cacna1sb (Voltage-dependent L-type calcium channel subunit alpha), Danio rerio

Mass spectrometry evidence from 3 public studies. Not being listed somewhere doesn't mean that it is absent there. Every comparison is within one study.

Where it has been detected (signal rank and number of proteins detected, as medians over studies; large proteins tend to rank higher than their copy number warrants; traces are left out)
  larva: #830 of 1300 (1 study)
  larval trunk: #1800 of 5700 (1 study)

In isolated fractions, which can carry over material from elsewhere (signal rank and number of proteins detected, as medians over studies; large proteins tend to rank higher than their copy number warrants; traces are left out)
  skeletal muscle, mitochondria: #320 of 1100 (1 study)